tom-1 – TOMosyn synaptic protein in Caenorhabditis elegans

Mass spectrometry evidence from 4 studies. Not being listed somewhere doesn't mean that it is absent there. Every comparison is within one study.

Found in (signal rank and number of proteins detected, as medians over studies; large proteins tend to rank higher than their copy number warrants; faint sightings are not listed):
• young adult — rank 2500 of 5200 (2 studies, 2300 to 2600)
• larva — rank 2100 of 3300 (1 study)

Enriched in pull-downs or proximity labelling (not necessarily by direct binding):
• streptavidin pull-downs from Caenorhabditis elegans worms; UFD-3 TurboID pull-down vs no TurboID control: 3-fold (n=3)